**Adam5 Disintegrin and metalloproteinase domain-containing protein 5 in Rattus norvegicus [A0A140TAH8]**

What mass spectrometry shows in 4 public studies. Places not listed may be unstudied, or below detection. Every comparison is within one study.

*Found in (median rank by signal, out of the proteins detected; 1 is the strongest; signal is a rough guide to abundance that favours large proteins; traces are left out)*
spermatids	#1500 of 4200 (1 study)
spermatocytes	#1800 of 4300 (1 study)
testis	#2100 of 4200 (2 studies, 1700 to 2500)

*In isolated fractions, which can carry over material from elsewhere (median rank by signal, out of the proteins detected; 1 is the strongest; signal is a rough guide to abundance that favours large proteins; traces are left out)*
spermatids, manchette	#350 of 1700 (1 study)